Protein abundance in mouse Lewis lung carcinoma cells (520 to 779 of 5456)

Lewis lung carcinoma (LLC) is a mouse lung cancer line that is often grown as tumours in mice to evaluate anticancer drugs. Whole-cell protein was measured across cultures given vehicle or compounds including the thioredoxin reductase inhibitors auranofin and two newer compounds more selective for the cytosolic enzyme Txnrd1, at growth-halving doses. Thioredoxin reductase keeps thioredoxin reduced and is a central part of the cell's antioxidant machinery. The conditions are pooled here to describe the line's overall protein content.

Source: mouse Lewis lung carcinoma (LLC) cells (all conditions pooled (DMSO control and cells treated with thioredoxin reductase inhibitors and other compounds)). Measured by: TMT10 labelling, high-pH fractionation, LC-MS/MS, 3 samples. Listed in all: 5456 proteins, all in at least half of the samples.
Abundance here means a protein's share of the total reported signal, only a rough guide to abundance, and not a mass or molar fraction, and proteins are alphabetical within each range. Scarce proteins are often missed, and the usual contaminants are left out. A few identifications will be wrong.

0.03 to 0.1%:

| gene | name |
| --- | --- |
| Abcc1 | Multidrug resistance-associated protein 1 |
| Acadl | Long-chain specific acyl-CoA dehydrogenase, mitochondrial |
| Acadvl | Very long-chain specific acyl-CoA dehydrogenase, mitochondrial |
| Acat1 | Acetyl-CoA acetyltransferase, mitochondrial |
| Aco1 | Cytoplasmic aconitate hydratase |
| Adh5 | Alcohol dehydrogenase class-3 |
| Adk | Adenosine kinase |
| Adsl | Adenylosuccinate lyase |
| Afg3l2 | Mitochondrial inner membrane m-AAA protease component AFG3L2 |
| Ahctf1 | Protein ELYS |
| Aifm1 | Apoptosis-inducing factor 1, mitochondrial |
| Aimp1 | Aminoacyl tRNA synthase complex-interacting multifunctional protein 1 |
| Ak2 | Adenylate kinase 2, mitochondrial |
| Akr1a1 | Aldo-keto reductase family 1 member A1 |
| Anp32a | Acidic leucine-rich nuclear phosphoprotein 32 family member A |
| Anxa11 | Annexin A11 |
| Ap1b1 | AP-1 complex subunit beta-1 |
| Ap2m1 | AP-2 complex subunit mu |
| Ap3b1 | AP-3 complex subunit beta-1 |
| Arhgdia | Rho GDP-dissociation inhibitor 1 |
| Arpc1b | Actin-related protein 2/3 complex subunit 1B |
| Atad3a | ATPase family AAA domain-containing protein 3A |
| Atp5pb | ATP synthase peripheral stalk subunit b, mitochondrial |
| Atp5po | ATP synthase peripheral stalk subunit OSCP, mitochondrial |
| Atp6v1a | V-type proton ATPase catalytic subunit A |
| Atp6v1c1 | V-type proton ATPase subunit C 1 |
| Atxn10 | Ataxin-10 |
| Atxn2l | Ataxin 2-like |
| Blmh | Bleomycin hydrolase |
| Brix1 | Ribosome biogenesis protein BRX1 homolog |
| Capn1 | Calpain-1 catalytic subunit |
| Caprin1 | Caprin-1 |
| Cast | Calpastatin |
| Cavin1 | Caveolae-associated protein 1 |
| Ccar2 | Cell cycle and apoptosis regulator protein 2 |
| Cd2ap | CD2-associated protein |
| Cdc37 | Hsp90 co-chaperone Cdc37 |
| Cdc42bpb | Serine/threonine-protein kinase MRCK beta |
| Clip1 | CAP-GLY domain containing linker protein 1 |
| Cluh | Clustered mitochondria protein homolog |
| Cmtr1 | Cap-specific mRNA (nucleoside-2'-O-)-methyltransferase 1 |
| Cndp2 | Cytosolic non-specific dipeptidase |
| Cnn3 | Calponin-3 |
| Cops4 | COP9 signalosome complex subunit 4 |
| Coro1c | Coronin-1C |
| Cttn | Src substrate cortactin |
| Cul4b | Cullin-4B |
| Cyb5r3 | NADH-cytochrome b5 reductase 3 |
| Cyfip1 | Cytoplasmic FMR1-interacting protein 1 |
| Ddx19a | ATP-dependent RNA helicase DDX19A |
| Ddx23 | Probable ATP-dependent RNA helicase DDX23 |
| Dek | Protein DEK |
| Dhx30 | ATP-dependent RNA helicase DHX30 |
| Diaph1 | Protein diaphanous homolog 1 |
| Dkc1 | H/ACA ribonucleoprotein complex subunit DKC1 |
| Dlat | Dihydrolipoyllysine-residue acetyltransferase component of pyruvate dehydrogenase complex, mitochondrial |
| Dnaja2 | DnaJ homolog subfamily A member 2 |
| Dnttip2 | Deoxynucleotidyltransferase terminal-interacting protein 2 |
| Dock7 | Dedicator of cytokinesis protein 7 |
| Dstn | Destrin |
| Eef1b | Elongation factor 1-beta |
| Ehd1 | EH domain-containing protein 1 |
| Eif2a | Eukaryotic translation initiation factor 2A |
| Eif3d | Eukaryotic translation initiation factor 3 subunit D |
| Eif3e | Eukaryotic translation initiation factor 3 subunit E |
| Eif3i | Eukaryotic translation initiation factor 3 subunit I |
| Eif4a3 | Eukaryotic initiation factor 4A-III |
| Eif5a | Eukaryotic translation initiation factor 5A-1 |
| Elavl1 | ELAV-like protein 1 |
| Epha2 | Ephrin type-A receptor 2 |
| Ero1a | ERO1-like protein alpha |
| Esd | S-formylglutathione hydrolase |
| Esf1 | ESF1 homolog |
| Esyt2 | Extended synaptotagmin-2 |
| Etfa | Electron transfer flavoprotein subunit alpha, mitochondrial |
| Exosc10 | Exosome complex component 10 |
| Fbl | rRNA 2'-O-methyltransferase fibrillarin |
| Fh | Fumarate hydratase, mitochondrial |
| Fkbp5 | Peptidyl-prolyl cis-trans isomerase FKBP5 |
| Fscn1 | Fascin |
| Ftsj3 | pre-rRNA 2'-O-ribose RNA methyltransferase FTSJ3 |
| Fubp1 | Far upstream element-binding protein 1 |
| G3bp1 | Ras GTPase-activating protein-binding protein 1 |
| Gapvd1 | GTPase-activating protein and VPS9 domain-containing protein 1 |
| Gemin5 | Gem-associated protein 5 |
| Gfm1 | Elongation factor G, mitochondrial |
| Gfpt1 | Glutamine--fructose-6-phosphate aminotransferase [isomerizing] 1 |
| Glrx3 | Glutaredoxin-3 |
| Gnas | Guanine nucleotide-binding protein G(s) subunit alpha isoforms short |
| Gnl3 | Guanine nucleotide-binding protein-like 3 |
| Gphn | Gephyrin |
| Gtpbp4 | GTP-binding protein 4 |
| Hadh | Hydroxyacyl-coenzyme A dehydrogenase, mitochondrial |
| Hadhb | Trifunctional enzyme subunit beta, mitochondrial |
| Hmga1 | High mobility group protein HMG-I/HMG-Y |
| Hnrnpf | Heterogeneous nuclear ribonucleoprotein F |
| Hp1bp3 | Heterochromatin protein 1-binding protein 3 |
| Impa1 | Inositol monophosphatase 1 |
| Ipo7 | Importin-7 |
| Ipo9 | Importin-9 |
| Ivd | Isovaleryl-CoA dehydrogenase, mitochondrial |
| Kif2a | Kinesin-like protein KIF2A |
| Klc1 | Kinesin light chain 1 |
| Lama5 | Laminin subunit alpha-5 |
| Lasp1 | LIM and SH3 domain protein 1 |
| Letm1 | Mitochondrial proton/calcium exchanger protein |
| Lman1 | Protein ERGIC-53 |
| Lnpep | Leucyl-cystinyl aminopeptidase |
| Lrrc59 | Leucine-rich repeat-containing protein 59 |
| Lyar | Cell growth-regulating nucleolar protein |
| Mapk1 | Mitogen-activated protein kinase 1 |
| Me1 | NADP-dependent malic enzyme |
| Mia3 | Transport and Golgi organization protein 1 homolog |
| Mif | Macrophage migration inhibitory factor |
| Mlkl | Mixed lineage kinase domain-like protein |
| Mov10 | Putative helicase MOV-10 |
| Mtap | S-methyl-5'-thioadenosine phosphorylase |
| Mtdh | Protein LYRIC |
| Mvp | Major vault protein |
| Myef2 | Myelin expression factor 2 |
| Myl12a | Myosin, light chain 12A, regulatory, non-sarcomeric |
| Myl6 | Myosin light polypeptide 6 |
| Myo18a | Unconventional myosin-XVIIIa |
| Myo1e | Unconventional myosin-Ie |
| Naa25 | N-alpha-acetyltransferase 25, NatB auxiliary subunit |
| Nampt | Nicotinamide phosphoribosyltransferase |
| Nans | N-acetylneuraminate-9-phosphate synthase |
| Ncapd2 | Condensin complex subunit 1 |
| Nckap1 | Nck-associated protein 1 |
| Niban1 | Protein Niban 1 |
| Nmt1 | Glycylpeptide N-tetradecanoyltransferase 1 |
| Nmt2 | Glycylpeptide N-tetradecanoyltransferase 2 |
| Nomo1 | BOS complex subunit NOMO1 |
| Nono | Non-POU domain-containing octamer-binding protein |
| Nrdc | Nardilysin |
| Nsfl1c | NSFL1 cofactor p47 |
| Nup155 | Nuclear pore complex protein Nup155 |
| Nup214 | Nuclear pore complex protein Nup214 |
| Nxf1 | Nuclear RNA export factor 1 |
| P4ha1 | Prolyl 4-hydroxylase subunit alpha-1 |
| Pabpc4 | Polyadenylate-binding protein |
| Pacsin2 | Protein kinase C and casein kinase substrate in neurons protein 2 |
| Pafah1b1 | Platelet-activating factor acetylhydrolase IB subunit beta |
| Park7 | Parkinson disease protein 7 homolog |
| Pbrm1 | Protein polybromo-1 |
| Pck2 | Phosphoenolpyruvate carboxykinase [GTP], mitochondrial |
| Pdlim1 | PDZ and LIM domain protein 1 |
| Pds5a | Sister chromatid cohesion protein PDS5 homolog A |
| Peak1 | Inactive tyrosine-protein kinase PEAK1 |
| Pes1 | Pescadillo homolog |
| Pgm2 | Phosphopentomutase |
| Phb1 | Prohibitin 1 |
| Plaa | Phospholipase A-2-activating protein |
| Pnn | Pinin |
| Pnpt1 | Polyribonucleotide nucleotidyltransferase 1, mitochondrial |
| Pold1 | DNA polymerase delta catalytic subunit |
| Polr1a | DNA-directed RNA polymerase I subunit RPA1 |
| Polr2b | DNA-directed RNA polymerase II subunit RPB2 |
| Ppfibp1 | Liprin-beta-1 |
| Ppib | Peptidyl-prolyl cis-trans isomerase B |
| Ppm1g | Protein phosphatase 1G |
| Ppp1r12a | Protein phosphatase 1 regulatory subunit 12A |
| Ppp2ca | Serine/threonine-protein phosphatase 2A catalytic subunit alpha isoform |
| Ppp2r2a | Serine/threonine-protein phosphatase 2A 55 kDa regulatory subunit B alpha isoform |
| Ppp2r5d | Serine/threonine-protein phosphatase 2A 56 kDa regulatory subunit |
| Prdx3 | Thioredoxin-dependent peroxide reductase, mitochondrial |
| Prpf31 | U4/U6 small nuclear ribonucleoprotein Prp31 |
| Psip1 | PC4 and SFRS1-interacting protein |
| Psma3 | Proteasome subunit alpha type-3 |
| Psma4 | Proteasome subunit alpha type-4 |
| Psmb5 | Proteasome subunit beta type-5 |
| Psmc4 | 26S proteasome regulatory subunit 6B |
| Psmc6 | 26S proteasome regulatory subunit 10B |
| Psmd4 | 26S proteasome non-ATPase regulatory subunit 4 |
| Psme1 | Proteasome activator complex subunit 1 |
| Ptges3 | Prostaglandin E synthase 3 |
| Ptgr1 | Prostaglandin reductase 1 |
| Ptgs1 | Prostaglandin G/H synthase 1 |
| Ptgs2 | Prostaglandin G/H synthase 2 |
| Ptk7 | Inactive tyrosine-protein kinase 7 |
| Pum3 | Pumilio homolog 3 |
| Pycr2 | Pyrroline-5-carboxylate reductase 2 |
| Rab1a | small monomeric GTPase |
| Rab7a | Ras-related protein Rab-7a |
| Rad50 | DNA repair protein RAD50 |
| Rai14 | Ankycorbin |
| Raly | RNA-binding protein Raly |
| Ran | GTP-binding nuclear protein Ran |
| Rbbp7 | Histone-binding protein RBBP7 |
| Rbm14 | RNA-binding protein 14 |
| Rbm39 | RNA-binding protein 39 |
| Rhoa | Transforming protein RhoA |
| Rnh1 | Ribonuclease inhibitor |
| Rnpep | Aminopeptidase B |
| Rpl11 | Large ribosomal subunit protein uL5 |
| Rpl13a | Large ribosomal subunit protein uL13 |
| Rpl14 | Large ribosomal subunit protein eL14 |
| Rpl15 | Large ribosomal subunit protein eL15 |
| Rpl18a | Large ribosomal subunit protein eL20 |
| Rpl23 | Large ribosomal subunit protein uL14 |
| Rpl26 | Large ribosomal subunit protein uL24 |
| Rpl30 | Large ribosomal subunit protein eL30 |
| Rpl35a | Large ribosomal subunit protein eL33 |
| Rpl8 | Large ribosomal subunit protein uL2 |
| Rpn2 | Dolichyl-diphosphooligosaccharide--protein glycosyltransferase subunit 2 |
| Rps12 | Small ribosomal subunit protein eS12 |
| Rps6ka3 | Ribosomal protein S6 kinase alpha-3 |
| Rsl1d1 | Ribosomal L1 domain-containing protein 1 |
| Sae1 | SUMO-activating enzyme subunit 1 |
| Safb | Scaffold attachment factor B1 |
| Samhd1 | Deoxynucleoside triphosphate triphosphohydrolase SAMHD1 |
| Samm50 | Sorting and assembly machinery component 50 homolog |
| Sart3 | Spliceosome associated factor 3, U4/U6 recycling protein |
| Scfd1 | Sec1 family domain-containing protein 1 |
| Sdhb | Succinate dehydrogenase [ubiquinone] iron-sulfur subunit, mitochondrial |
| Sec24d | SEC24 homolog D, COPII coat complex component |
| Septin2 | Septin-2 |
| Sf3a3 | Splicing factor 3A subunit 3 |
| Sgpl1 | Sphingosine-1-phosphate lyase 1 |
| Sh3kbp1 | SH3 domain-containing kinase-binding protein 1 |
| Shmt1 | Serine hydroxymethyltransferase, cytosolic |
| Slc25a12 | Electrogenic aspartate/glutamate antiporter SLC25A12, mitochondrial |
| Snrpa | U1 small nuclear ribonucleoprotein A |
| Snx1 | Sorting nexin-1 |
| Snx2 | Sorting nexin-2 |
| Son | Protein SON |
| Spr | Sepiapterin reductase |
| Srsf1 | Serine/arginine-rich splicing factor 1 |
| Srsf3 | Serine/arginine-rich splicing factor 3 |
| Stag2 | Cohesin subunit SA-2 |
| Strap | Serine-threonine kinase receptor-associated protein |
| Supt5h | Transcription elongation factor SPT5 |
| Sympk | Symplekin |
| Tardbp | TAR DNA-binding protein 43 |
| Tbcd | Tubulin-specific chaperone D |
| Tcea1 | Transcription elongation factor A protein 1 |
| Tpt1 | Translationally-controlled tumor protein |
| Trnt1 | CCA tRNA nucleotidyltransferase 1, mitochondrial |
| Tubb5 | Tubulin beta-5 chain |
| Txndc5 | Thioredoxin domain-containing protein 5 |
| U2surp | U2 snRNP-associated SURP motif-containing protein |
| Ubap2l | Ubiquitin-associated protein 2-like |
| Ubr2 | E3 ubiquitin-protein ligase UBR2 |
| Umps | Uridine 5'-monophosphate synthase |
| Uqcrc2 | Cytochrome b-c1 complex subunit 2, mitochondrial |
| Uso1 | General vesicular transport factor p115 |
| Usp47 | Ubiquitin carboxyl-terminal hydrolase 47 |
| Usp7 | Ubiquitin carboxyl-terminal hydrolase 7 |
| Utp14a | U3 small nucleolar RNA-associated protein 14 homolog A |
| Utp15 | U3 small nucleolar RNA-associated protein 15 homolog |
| Utrn | Utrophin |
| Vat1 | Synaptic vesicle membrane protein VAT-1 homolog |
| Vps35 | Vacuolar protein sorting-associated protein 35 |
| Wars1 | Tryptophan--tRNA ligase, cytoplasmic |
| Wdr12 | Ribosome biogenesis protein WDR12 |
| Wdr36 | WD repeat domain 36 |
| Wdr75 | WD repeat-containing protein 75 |
| Xpnpep1 | Xaa-Pro aminopeptidase 1 |
| Ywhah | 14-3-3 protein eta |
| Ywhaq | 14-3-3 protein theta |